# Chlamydomonas reinhardtii CHLRE_01g027000v5 (Uncharacterized protein)

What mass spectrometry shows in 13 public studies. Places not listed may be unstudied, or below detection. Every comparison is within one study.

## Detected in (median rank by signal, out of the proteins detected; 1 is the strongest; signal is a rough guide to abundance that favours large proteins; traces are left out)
* cultured cells	no. 210 of 2600 (11 studies, middle half 190 to 290)

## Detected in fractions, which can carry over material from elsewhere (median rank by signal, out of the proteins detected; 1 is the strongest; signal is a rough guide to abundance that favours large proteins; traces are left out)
* culture medium	no. 120 of 450 (1 study)
* cultured cells, thylakoids	no. 370 of 2200 (1 study)
* cilia	no. 310 of 1100 (1 study)

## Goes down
* very low CO2 (24 h) vs high CO2, in wild type, in Chlamydomonas reinhardtii CC-4349 cells grown photoautotrophically: 1.9× (n=6)